# Drosophila melanogaster mRpL51, Large ribosomal subunit protein mL51

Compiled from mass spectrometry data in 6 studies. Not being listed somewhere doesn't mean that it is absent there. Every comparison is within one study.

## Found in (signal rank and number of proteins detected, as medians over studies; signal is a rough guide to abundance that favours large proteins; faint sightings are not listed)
flight muscle	#1300 of 2200 (1 study)
prepupa	#2700 of 6900 (1 study)
testis	#2900 of 5700 (1 study)

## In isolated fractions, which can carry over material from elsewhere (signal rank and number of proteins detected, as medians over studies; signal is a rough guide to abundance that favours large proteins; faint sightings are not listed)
L2-4 cells, final pellet	#670 of 3300 (1 study)
L2-4 cells, membranes	#1100 of 3900 (1 study)

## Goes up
heterozygous dilp1 mutation vs mtDNA mutator alone, in whole third instar Drosophila melanogaster larvae: 1.7× (n=4)

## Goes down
Fl(2)d knockdown vs lacZ control knockdown, in Drosophila S2R+ cells: quantified only in lacZ control (n=4)